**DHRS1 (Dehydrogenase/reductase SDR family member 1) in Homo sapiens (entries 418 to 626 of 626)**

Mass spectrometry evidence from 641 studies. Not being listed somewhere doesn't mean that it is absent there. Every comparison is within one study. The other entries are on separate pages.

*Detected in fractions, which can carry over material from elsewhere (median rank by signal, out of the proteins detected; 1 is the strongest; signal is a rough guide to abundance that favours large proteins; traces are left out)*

• engineered vascular tissue, ECM-enriched extract (guanidine)	#1700 of 7800 (1 study)
• metastatic melanoma tissue, extracellular vesicles	#1700 of 6000 (1 study)
• IMR-90 cells, insoluble fraction	#2000 of 7300 (1 study)
• A549 cells, late endosomes (Homo sapiens with Influenza A virus)	#2100 of 7200 (1 study)

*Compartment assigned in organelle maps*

• endoplasmic reticulum	MRC-5 cells, fibroblasts, HEK293 cells
• mitochondrion (UniProt gives endoplasmic reticulum)	MRC-5 cells

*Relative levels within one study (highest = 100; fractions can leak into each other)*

• biliary tract cancer cell lines 100, upper aerodigestive tract cancer cell lines 84, thyroid cancer cells 71, autonomic ganglia cancer cell lines 62, down to haematopoietic and lymphoid cancer cell lines 23
• SK-BR-3 cells 100, HCC70 cells 72, MCF7 cells 71, HCC1954 cells 70, down to BT-549 cells 32
• SUM149PT cells 100, MCF7 cells 83, HCC1419 cells 75, MDA-MB-157 cells 59, down to CAL-51 cells 34
• HCC2157 cells 100, HCC1937 cells 58, MDA-MB-468 cells 45, MDA-MB-231 cells 43, down to BT-549 cells 27
• hepatocytes 100, Kupffer cells 13, hepatic stellate cells 2, liver sinusoidal endothelial cells 1
• foreskin fibroblasts 100, embryoid bodies 71, embryonic stem cells 41
• COG-LL-355h cells 100, CCRF-SB cells 78, BE-13 cells 77, COG-LL-394h cells 69, down to MOLT-4 cells 21
• PNT2 cells membranes 100, SK-BR-3 cells membranes 67, Caco-2 cells membranes 15
• iPSC-derived endothelial cells 100, HUVEC 42, induced pluripotent stem cells 21
• CAL-33 cells 100, SK-N-AS cells 61, Jurkat cells 25, HEK293T cells 17
• adipocytes 100, white adipose tissue 93, stromal vascular fraction 43
• HepG2 cells 100, HuH-6 cells 46, PLC/PRF/5 cells 42, HuH-1 cells 38, down to Hep3B cells 3
• NCI-H2030 cells 100, SK-MEL-147 cells 59, MCF7 cells 53, A431 cells 53, down to LPS141 cells 10
• LNCaP cells 100, HepG2 cells 30, MCF7 cells 11, Jurkat cells 10, down to A549 cells 5
• HepG2 cells 100, Huh-6 cells 46, PLC/PRF/5 cells 42, HuH-1 cells 38, down to Hep3B cells 3
• astrocytes 100, GIN8 cells 40, GIN28 cells 22
• KURAMOCHI cells 100, JHOC-5 cells 63, OVSAHO cells 42, CaOV3 cells 31, down to IGROV1 cells 4
• fractions of neural stem cells: whole 100, cytosol 92, nucleus 39
• NOMO-1 cells 100, K562 cells 94, MOLM-16 cells 29
• fractions of HEK293T cells: microsomes 100, whole 79, REEP5-positive ER membrane vesicles 29
• fractions of MDA-MB-231 cells: motile vesicles 100, blebbisomes 91, large extracellular vesicles 45, small extracellular vesicles 13

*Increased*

• 6 Gy irradiation (48 h) vs untreated, in PBRM1 knockout cells — human 1BR3-hTERT immortalized fibroblasts — 2.2-fold (n=2)
• A922500 (DGAT1 inhibitor, 72 h) vs untreated — human A375 melanoma cells — 1.6-fold (n=3)
• bleomycin (60 ug/mL, 72 h) vs DMSO control — human A549 lung adenocarcinoma cells — 1.9-fold (n=5)
• cisplatin vs dimethylformamide vehicle — human A549 lung carcinoma cells — 1.7-fold (n=5)
• doxycycline-induced EWSR1-FLI1 knockdown vs untreated — human A673 Ewing sarcoma cells with doxycycline-inducible EWSR1-FLI1 shRNA — 1.8-fold (n=3)
• osteogenic induction for 14 days vs growth medium (day 0), mock control cells — human ASC/TERT1 adipose-derived mesenchymal stem cells carrying an empty vector — 1.7-fold (n=3)
• osteogenic induction for 14 days vs growth medium (day 0), control shRNA cells — human ASC/TERT1 adipose-derived mesenchymal stem cells carrying a control shRNA vector — 2.4-fold (n=3)
• doxycycline-induced EWSR1-ERG knockdown vs untreated — human CHLA-25 Ewing sarcoma cells with doxycycline-inducible EWSR1-ERG shRNA — 1.6-fold (n=3)
• differentiated cells vs stem cells — differentiated epithelial cells of human colon organoids grown in vitro vs stem cells of human colon organoids grown in vitro — 1.6-fold (n=3)
• STM METTL3 inhibitor vs DMSO — cultured human cells — 1.8-fold (n=4)
• 30 days of differentiation vs undifferentiated stem cells — human neocortex-derived neuroepithelial stem cell cultures — 2.4-fold (n=3)
• 60 days of differentiation vs undifferentiated stem cells — human neocortex-derived neuroepithelial stem cell cultures — 3.7-fold (n=3)
• 90 days of differentiation vs undifferentiated stem cells — human neocortex-derived neuroepithelial stem cell cultures — 3.3-fold (n=3)
• 120 days of differentiation vs undifferentiated stem cells — human neocortex-derived neuroepithelial stem cell cultures — 3-fold (n=2)
• rosiglitazone vs solvent control — adipocytes differentiated in culture from stromal vascular fraction cells of human subcutaneous adipose tissue — 2.7-fold (n=7)
• embryoid body differentiation vs undifferentiated stem cells — embryoid bodies differentiated from human HS980 embryonic stem cells vs human HS980 embryonic stem cells — 1.7-fold (n=3)
• UVA irradiation (7 days) vs unirradiated — primary normal human epidermal keratinocytes (NHEK) expanded in culture — 1.9-fold (n=3)
• doxycycline-induced EWSR1-ERG knockdown vs untreated — human EW-3 Ewing sarcoma cells with doxycycline-inducible EWSR1-ERG shRNA — 2.2-fold (n=3)
• SDHA knockout vs control — human HEK293 cells — 2.2-fold (n=3)
• venetoclax-azacitidine resistant subline vs parental — human HL-60 acute myeloid leukemia cells — 1.7-fold (n=4)
• sodium butyrate (0.5 mM, 5 days) vs undifferentiated — human HL-60 clone 15 cells — 2.3-fold (n=4)
• sodium butyrate plus IL-5 (5 days) vs undifferentiated — human HL-60 clone 15 cells — 2.2-fold (n=4)
• ionizing radiation-induced senescence vs proliferating cells — human hTERT RPE-1 retinal pigment epithelial cells — 1.9-fold (n=4)
• replicative senescent vs proliferative — NP-40-insoluble fraction of human IMR90 lung fibroblasts — 1.7-fold (n=4)
• replicative senescent vs proliferative, both ATP-supplemented — NP-40-insoluble fraction of human IMR90 lung fibroblasts — 1.6-fold (n=4)
• replicative senescent vs proliferative — NP-40-soluble fraction of human IMR90 lung fibroblasts — 1.8-fold (n=4)
• replicative senescent vs proliferative, both ATP-supplemented — NP-40-soluble fraction of human IMR90 lung fibroblasts — 1.8-fold (n=4)
• replicative senescent vs proliferative — total lysate of human IMR90 lung fibroblasts — 1.6-fold (n=4)
• Inflachromene (5 days) vs untreated — proliferative early-passage human IMR90 lung fibroblasts — 1.5-fold (n=3)
• replicative senescence vs proliferative cells — human IMR90 lung fibroblasts — 1.5-fold (n=4)
• replicative senescence vs proliferative — human IMR90 lung fibroblasts — 1.6-fold (n=4)
• replicative senescence vs proliferative, both treated with 8 uM Bortezomib for 4 h — human IMR90 lung fibroblasts — 1.7-fold (n=4)
• induced hepatocytes vs iPSCs, both control — induced hepatocytes differentiated from human iPSCs in culture vs human induced pluripotent stem cells — 3.7-fold (n=5)
• day 8 vs day 0 of neuronal differentiation — H9 human embryonic stem cells differentiating into induced neurons by NGN2 induction — 1.6-fold (n=2)
• day 10 vs day 0 of neuronal differentiation — H9 human embryonic stem cells differentiating into induced neurons by NGN2 induction — 1.6-fold (n=2)
• day 12 vs day 0 of neuronal differentiation — H9 human embryonic stem cells differentiating into induced neurons by NGN2 induction — 1.4-fold (n=2)
• ATG12 knockout vs wild type — day-12 induced neurons derived from human H9 embryonic stem cells — 1.3-fold (n=3)
• day 7 of neuronal induction vs undifferentiated iPSCs — human iPSC-derived cells carrying doxycycline-inducible NGN2, cultured feeder-free — 1.7-fold (n=3)
• day 14 of neuronal induction vs undifferentiated iPSCs — human iPSC-derived cells carrying doxycycline-inducible NGN2, cultured feeder-free — 1.8-fold (n=3)
• day 60 vs day 5 of maturation, cTnC D65A mutant — human iPSC-derived cardiomyocytes — 3.4-fold (n=3)
• iPSC-derived endothelial cells (day 21) vs undifferentiated iPSCs — human iPSC-derived endothelial cells vs human induced pluripotent stem cells — 5-fold (n=3)
• day 17 of differentiation vs day 0 — human induced pluripotent stem cells differentiated into keratinocytes in culture — 2.9-fold (n=5)
• day 21 of neuronal differentiation vs undifferentiated iPSCs — human KOLF2.1J iPSCs differentiated into neurons in culture — 1.7-fold (n=5)
• day 5 vs day 0 of doxycycline-induced NGN3 differentiation — human NGN3-inducible iPSC-derived neurons (NGN3m line) differentiated in culture — 2.4-fold (n=3)
• day 7 of differentiation vs day 0 iPSCs — human Ff-I01 iPSCs differentiated into hepatocyte-like cells in 2D culture — 1.6-fold (n=3)
• day 9 of differentiation vs day 0 iPSCs — human Ff-I01 iPSCs differentiated into hepatocyte-like cells in 2D culture — 2.6-fold (n=3)
• day 11 of differentiation vs day 0 iPSCs — human Ff-I01 iPSCs differentiated into hepatocyte-like cells in 2D culture — 3.4-fold (n=3)
• day 13 of differentiation vs day 0 iPSCs — human Ff-I01 iPSCs differentiated into hepatocyte-like cells in 2D culture — 6.7-fold (n=3); this study has 2 more such comparisons
• basal-out suspension culture vs Matrigel culture, both in differentiation medium for 6 days — human jejunal enteroids derived from adult stem cells — 1.8-fold (n=4)
• apical-out suspension culture vs Matrigel culture, both in differentiation medium for 6 days — human jejunal enteroids derived from adult stem cells — 2-fold (n=4)
• hepatocellular carcinoma vs intrahepatic cholangiocarcinoma on normal liver — fresh-frozen tumour tissue from patients with liver or bile duct cancers — 4.2-fold (n=6)
• LNCaP prostate cancer cells vs benign RWPE-1 cells, both in MEM — human LNCaP prostate cancer cells vs human RWPE-1 benign prostate epithelial cells — 2.4-fold (n=3)
• 10 nM R1881 vs ethanol vehicle — human LNCaP cells grown in charcoal-stripped serum medium — 2.1-fold (n=3)
• compound T (48 h) vs DMSO — human LNCaP cells — 1.6-fold (n=3)
• day 15 of differentiation vs day 0, wild type — human LUHMES cells differentiated towards neurons in culture — quantified only in WT day 15 (n=3)
• CL1-5 cell line vs CL1-0 cell line — membrane proteins from human lung adenocarcinoma cell lines — 3-fold (n=3)
• STARD7 shRNA knockdown vs control shRNA — human MCF7 breast cancer cells — 2.6-fold (n=3)
• long-term estrogen-deprived (LTED) vs parental, both serum-starved and unstimulated — human MCF7 breast cancer cells — 2-fold (n=3)
• long-term estrogen-deprived (LTED) cells in their own estrogen-free medium vs parental cells in normal medium — human MCF7 breast cancer cells — 3.1-fold (n=3)
• long-term estrogen deprivation vs parental regular medium — human MCF7 breast cancer cells — 3.1-fold (n=3)
• palbociclib (7 days) vs DMSO, in serum-containing medium — human MDA-MB-231 breast cancer cells — 2.6-fold (n=2)
• palbociclib (7 days) vs DMSO, serum-free medium for the last 24 h — human MDA-MB-231 breast cancer cells — 2-fold (n=3)
• radioresistant vs parental (radiosensitive) — human MDA-MB-231 triple-negative breast cancer cells — 2.7-fold (n=3)
• dexamethasone plus spironolactone 10 µM vs solvent control — human MM1.S multiple myeloma cells — 1.5-fold (n=4)
• dexamethasone plus spironolactone 10 µM vs dexamethasone alone — human MM1.S multiple myeloma cells — 1.5-fold (n=4)
• 100 nM crenolanib vs DMSO control — human MOLM-14 acute myeloid leukemia cells — 1.4-fold (n=3)
• crenolanib plus HPI-1 combination vs DMSO control — human MOLM-14 acute myeloid leukemia cells — 1.4-fold (n=3)
• ONECUT2 induction with doxycycline vs uninduced — human NCI-H510 small cell lung cancer cells with doxycycline-inducible ONECUT2 — quantified only in ONECUT2 induced (n=4)
• doxycycline-induced CDS2 knockout vs DMSO vehicle — human OMM2.5 uveal melanoma cells expressing Cas9 with a doxycycline-inducible CDS2 sgRNA — 1.5-fold (n=3)
• sotorasib plus JWJ-01-306 vs sotorasib alone (5 days) — human pancreatic ductal adenocarcinoma cells — 1.9-fold (n=3)
• day 59 duct-like organoids vs day 13 pancreatic progenitors — pancreatic cells differentiated in vitro from human embryonic stem cell line HUES8 — 1.5-fold (n=3)
• 500 nM brequinar (7 days) vs DMSO — human PaTu-8902 pancreatic cancer cells — 1.5-fold (n=3)
• 5 uM brequinar (24 h) vs DMSO — human PaTu-8988T pancreatic cancer cells — 2.4-fold (n=3)
• PC3 prostate cancer cells vs benign RWPE-1 cells, both in MEM — human PC3 prostate cancer cells vs human RWPE-1 benign prostate epithelial cells — 2.7-fold (n=3)
• ZNF217 knockout vs wild type — human RC-K8 lymphoma cell clones — 1.4-fold (n=4)
• day 3 vs day 0 of neuronal induction, 2D culture — human ReNcell neural stem cells differentiated into neurons — 2.3-fold (n=2)
• day 8 vs day 0 of neuronal induction, 2D culture — human ReNcell neural stem cells differentiated into neurons — 2.9-fold (n=2)
• day 18 vs day 0 of neuronal induction, 2D culture — human ReNcell neural stem cells differentiated into neurons — 2.2-fold (n=2)
• day 8 vs day 0 of neuronal induction, 3D culture — human ReNcell neural stem cells differentiated into neurons — 1.5-fold (n=2)
• day 18 vs day 0 of neuronal induction, 3D culture — human ReNcell neural stem cells differentiated into neurons — 1.6-fold (n=2)
• palbociclib 6 days vs 2 days — human RPE1 cells arrested in G1 with palbociclib — 1.3-fold (n=3)
• palbociclib alone (enlarged) vs palbociclib plus Torin1 for 6 days — human RPE1 cells arrested in G1 with palbociclib — 1.3-fold (n=3)
• enlarged cells vs contact-inhibited cells, both in palbociclib for 6 days — human RPE1 cells arrested in G1 with palbociclib — 1.5-fold (n=3)
• CTCF degradation by IAA (48 h) vs untreated — human SEM B-cell acute lymphoblastic leukemia cells carrying an auxin-inducible degron on CTCF — 1.5-fold (n=3)
• differentiated vs undifferentiated, wild type — human SH-SY5Y neuroblastoma cells — 3.1-fold (n=3)
• heterozygous USP7 knockout vs wild type, differentiated — human SH-SY5Y neuroblastoma cells — 1.5-fold (n=3)
• retinoic acid in 10% FBS for 6 days vs undifferentiated — human SH-SY5Y neuroblastoma cells — 4.6-fold (n=3)
• retinoic acid then retinoic acid plus TPA in 10% FBS for 6 days vs undifferentiated — human SH-SY5Y neuroblastoma cells — 5.3-fold (n=3)
• retinoic acid in 3% FBS for 6 days vs undifferentiated — human SH-SY5Y neuroblastoma cells — 3.8-fold (n=3)
• retinoic acid then retinoic acid plus TPA in 3% FBS for 6 days vs undifferentiated — human SH-SY5Y neuroblastoma cells — 4.6-fold (n=3)
• differentiation for 10 days vs undifferentiated, wild type — human SH-SY5Y neuroblastoma cells — 1.5-fold (n=3)
• 2 days after wounding vs 1 day after wounding — full-thickness skin biopsies from leg wounds of healthy older adults — 1.4-fold (n=14)
• CDS2 knockout vs control sgRNA — human SK-MEL-2 melanoma cells — 1.5-fold (n=4)
• KSR1 knockout vs parental — human SK-MEL-239 BRAF V600E melanoma cells — 4.5-fold (n=3)
• DOT1L inhibitor plus EZH2 inhibitor vs DMSO — human SU-DHL-6 diffuse large B cell lymphoma cells — 1.5-fold (n=4)
• MZ1-resistant vs parental — human SUM159 breast cancer cells — 1.6-fold (n=4)
• PMA-differentiated M0 macrophages vs undifferentiated THP-1 monocytes — PMA-differentiated human THP-1 macrophages vs human THP-1 cells — 4.9-fold (n=3)
• 2% DMSO vs N2B27 medium without DMSO — human naive pluripotent stem cells differentiated in 2D culture toward trophectoderm — 3-fold
• DON vs untreated — human U1 promonocytic cells latently infected with HIV-1 — 1.5-fold (n=3)
• prostratin vs untreated — human U937 promonocytic cells — 1.6-fold (n=3)
• DON vs untreated — human U937 promonocytic cells — 1.4-fold (n=3)
• DON plus prostratin vs untreated — human U937 promonocytic cells — 1.5-fold (n=3)
• aging vs control — human WI-38 fibroblast cells — 2-fold

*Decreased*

• CR-1-31-B (10 nM, 36 h) vs DMSO — human A375 melanoma cells — 1.8-fold (n=4)
• EBV infection (2 days) vs uninfected — primary B cells isolated from human peripheral blood and cultured — 1.6-fold (n=3)
• EBV infection (4 days) vs uninfected — primary B cells isolated from human peripheral blood and cultured — 1.7-fold (n=3)
• ancestral SARS-CoV-2 (7 days) vs UV-inactivated ancestral virus — human Calu-3 lung adenocarcinoma cells — 1.4-fold (n=3)
• alpha variant SARS-CoV-2 (7 days) vs not infected — human Calu-3 lung adenocarcinoma cells — 1.4-fold (n=3)
• 48 h after BCR stimulation vs before stimulation — primary chronic lymphocytic leukemia B cells from peripheral blood of patients, cultured ex vivo — 2.4-fold (n=6)
• 96 h after BCR stimulation vs before stimulation — primary chronic lymphocytic leukemia B cells from peripheral blood of patients, cultured ex vivo — 3.6-fold (n=6)
• colon tumour vs non-tumour mucosa — extracellular vesicles isolated from the interstitium of human colon tissue — 2.9-fold (n=10)
• colorectal cancer tumor vs adjacent normal tissue — colon tissue from colorectal cancer patients — 1.8-fold (n=45)
• interferon gamma (600 ng/ml, 48 h) vs DMSO vehicle control — colorectal cancer patient-derived organoid cells expanded in culture — 2.1-fold (n=3)
• colorectal cancer vs adenoma — colorectal carcinoma tissue vs colorectal adenoma tissue — 1.6-fold (n=30)
• colorectal adenocarcinoma vs matched benign colonic mucosa — colorectal adenocarcinoma tissue of colorectal cancer patients vs colonic mucosa of colorectal cancer patients — 1.6-fold (n=15)
• active eosinophilic esophagitis vs controls without active disease — esophageal biopsies from people — 3-fold (n=15)
• Barrett's esophagus vs normal esophagus — esophageal biopsies from humans — 2.8-fold (n=5)
• NUP58 hypomorphic mutant clones vs empty vector control, both early passage — human HAP1 cells — 1.4-fold (n=3)
• indisulam (24 h) vs DMSO — human HCT116 cells — 1.7-fold (n=6)
• doxycycline induction of GFP-TDP-43 wild type vs uninduced — human HEK-293 cells with a doxycycline-inducible GFP-TDP-43 wild type transgene — 2.1-fold (n=4)
• chronic heat stress 39 °C for 1 day vs 37 °C, Hsp90α knockout — human HEK293T cells — 2.2-fold (n=3)
• chronic heat stress 39 °C for 1 day vs 37 °C, Hsp90β knockout — human HEK293T cells — 2.5-fold (n=3)
• HNF4A DNA-binding domain deletion vs wild type, at day 9 — hepatic progenitor cells (day 9 of differentiation) derived from human embryonic stem cells — 3.7-fold (n=4)
• HNF4A SUMO consensus motif mutant (K365R, D367A) vs wild type, at day 9 — hepatic progenitor cells (day 9 of differentiation) derived from human embryonic stem cells — 1.7-fold (n=4)
• HNF4A DNA-binding domain deletion vs wild type, at day 16 — immature hepatocytes (day 16 of differentiation) derived from human embryonic stem cells — 3.8-fold (n=4)
• two weeks vs one week in culture, untreated — 3D spheroids of primary human hepatocytes — 1.8-fold (n=3)
• JMJD5 knockout vs wild type — human HepG2 cells — 1.7-fold (n=3)
• MVA infection (12 h) vs mock-infected — human HFFF-TERT telomerase-immortalised foreskin fibroblasts — 1.4-fold (n=2)
• MVA infection (18 h) vs mock-infected — human HFFF-TERT telomerase-immortalised foreskin fibroblasts — 1.3-fold (n=2)
• MVA infection with cytosine arabinoside (18 h) vs mock-infected — human HFFF-TERT telomerase-immortalised foreskin fibroblasts — 1.4-fold (n=2)
• NCGC-6782 (1 µM, 24 h) vs DMSO — human HT-1080 cells — 2.3-fold (n=4)
• ulcer edge vs paired non-involved tissue — ileal biopsies from patients with Crohn's disease — 1.6-fold (n=8)
• FAM134C-GFP rescue vs double knockout without rescue — human H9 embryonic stem cell-derived induced neurons at day 12 of differentiation — 1.3-fold (n=3)
• iPSC 201B7 vs parental dermal fibroblasts — human induced pluripotent stem cells 201B7 vs human dermal fibroblasts HDF1388 in culture — 3.2-fold (n=3)
• Crohn's disease vs healthy control — intestinal biopsies (ileum or colon) from newly diagnosed, treatment-naive patients and healthy controls — 1.9-fold (n=67)
• pitavastatin plus GGPP vs pitavastatin alone, in BRAF-inhibitor resistant cells — human K029A melanoma cells — 1.3-fold (n=3)
• day 34 vs day 22 of differentiation — kidney organoids differentiated from human induced pluripotent stem cells — 1.8-fold (n=3)
• hepatocellular carcinoma tumor vs adjacent non-tumor tissue — liver tissue from patients with hepatocellular carcinoma — 4.1-fold (n=124)
• hepatocellular carcinoma tumor vs matched adjacent non-tumor tissue — liver tissue of hepatocellular carcinoma patients — 4.4-fold (n=8)
• lymphocyte-rich hepatocellular carcinoma vs adjacent normal tissue — formalin-fixed paraffin-embedded liver tissue from patients with hepatocellular carcinoma — 2.1-fold (n=13)
• hepatocellular carcinoma tumor vs adjacent non-tumorous liver — immune cell-depleted cell pellets (tumor, hepatocyte and stromal cells) from liver tissue of patients with hepatocellular carcinoma — 3-fold (n=29)
• severe alcohol-related hepatitis vs healthy liver — RIPA-soluble protein fraction of human liver tissue — 5.8-fold (n=11)
• alcohol-related cirrhosis vs healthy liver — RIPA-soluble protein fraction of human liver tissue — 2.2-fold (n=11)
• severe alcohol-related hepatitis vs healthy liver — RIPA-insoluble protein fraction of human liver tissue — 4.6-fold (n=11)
• autoimmune hepatitis vs metabolic dysfunction-associated steatotic liver disease — liver tissue of adults — 1.5-fold (n=15)
• doxycycline-induced expanded PABPN1 (Ala16) vs vehicle — cytosolic fraction of human MB135 myoblasts with inducible PABPN1 Ala16 — 1.8-fold (n=3)
• interferon gamma (M1 polarisation) vs M-CSF-only control — surface proteins of human monocyte-derived macrophages differentiated in culture from CD14+ blood monocytes — 4.2-fold (n=2)
• M1 polarization (LPS + IFN-gamma) vs M2 polarization (IL-4 + IL-13) — in vitro polarized macrophages derived from blood monocytes of healthy donors — 3.5-fold (n=3)
• IGF1 supplementation vs none, day 3 of differentiation — primary human myotubes differentiated in culture from skeletal muscle myoblasts in serum-free medium — 2.1-fold (n=4)
• IGF1 supplementation vs none, day 9 of differentiation — primary human myotubes differentiated in culture from skeletal muscle myoblasts in serum-free medium — 2.9-fold (n=4)
• day 10 vs day 1 of differentiation, without IGF1 — primary human myotubes differentiated in culture from skeletal muscle myoblasts in serum-free medium — 1.6-fold (n=4)
• day 10 vs day 1 of differentiation, with IGF1 — primary human myotubes differentiated in culture from skeletal muscle myoblasts in serum-free medium — 3.3-fold (n=4)
• IFN-γ (48 h) vs no IFN-γ, both with negative control siRNA — human NCI-H1944 lung adenocarcinoma cells — 1.4-fold (n=3)
• acinar cell carcinoma vs normal — formalin-fixed paraffin-embedded pancreas tissue from people — 1.9-fold (n=9)
• pancreatoblastoma vs normal — formalin-fixed paraffin-embedded pancreas tissue from people — 2.6-fold (n=9)
• long-term zinc treatment vs untreated — human PC-3 prostate cancer cells — 1.8-fold (n=3)
• JNJ-64619178 plus indisulam (96 h) vs DMSO — human PSN1 pancreatic cancer cells — 2.4-fold (n=8)
• EL133 vs DMSO — human U2OS cells — 1.5-fold (n=4)

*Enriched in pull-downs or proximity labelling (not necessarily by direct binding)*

• x-alk-IAA probe with UV vs DMSO vehicle — neutravidin pull-downs of clicked probe-labeled proteins from human epithelial cancer cells — quantified only in x-alk-IAA UV (n=4)
• x-alk-IAA probe with UV vs without UV — neutravidin pull-downs of clicked probe-labeled proteins from human epithelial cancer cells — quantified only in x-alk-IAA UV (n=4)
• pac-17-HDHA probe with UV vs without UV — primary human M2 macrophages differentiated from monocytes with M-CSF, probe pull-downs — 3.8-fold (n=3)
• probe 2 vs Navtemadlin alone without probe — streptavidin-enriched proteins from human SJSA-1 cells photo-crosslinked with clickable probes — quantified only in Probe 2 (n=4)

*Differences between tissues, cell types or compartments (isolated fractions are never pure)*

• late vs early endosomes, infected without amphotericin B — Homo sapiens A549 cells — 2.3-fold higher (n=3)
• primary adipocytes vs stromal vascular fraction — Homo sapiens — 2.3-fold higher (n=7)
• immune-enriched vs tumor-enriched cellular neighborhood — archival FFPE triple-negative breast cancer tissue, laser-microdissected cellular neighborhoods — 2.8-fold lower (n=4)
• membrane/organelle fraction vs cytosol, resting cells — Homo sapiens CD4+ T cells — 3.8-fold higher (n=3)
• isolated cerebral vessels vs bulk cortical tissue — cortical brain tissue of healthy adult humans — 10-fold higher (n=4)
• cultured fibroblasts vs cultured keratinocytes — Homo sapiens — 7.9-fold lower (n=5)
• foreskin fibroblasts vs H9 embryonic stem cells — Homo sapiens — 1.6-fold higher (n=3)
• foreskin fibroblasts vs HS980 embryonic stem cells — Homo sapiens — 2.4-fold higher (n=3)
• hepatic stellate cells vs hepatocytes — Homo sapiens — 39-fold lower (n=3)
• HepG2 cells vs PH5CH hepatocytes — Homo sapiens — 5-fold higher (n=3)
• KURAMOCHI vs OVSAHO cells — Homo sapiens — 2.4-fold higher (n=6)
• KURAMOCHI vs NIHOVCAR3 cells — Homo sapiens — 7.6-fold higher (n=6)
• KURAMOCHI vs CAOV3 cells — Homo sapiens — 3-fold higher (n=6)
• liver sinusoidal endothelial cells vs hepatocytes — Homo sapiens — 190-fold lower (n=3)
• MoVes vs small EVs — extracellular vesicles from human MDA-MB-231 breast cancer cells — 7.8-fold higher (n=3)
• nucleus vs whole cell input — human neural stem cells — 2.7-fold lower (n=4)
• nucleus vs cytosol — human neural stem cells — 2.3-fold lower (n=4)
• PC3 vs 22RV1 cells, both vehicle controls in full medium — Homo sapiens — 1.9-fold lower (n=2)
• visceral vs subcutaneous adipose tissue — Homo sapiens — 1.6-fold lower (n=32)
• whole adipose tissue vs stromal vascular fraction — Homo sapiens — 2.3-fold higher (n=7)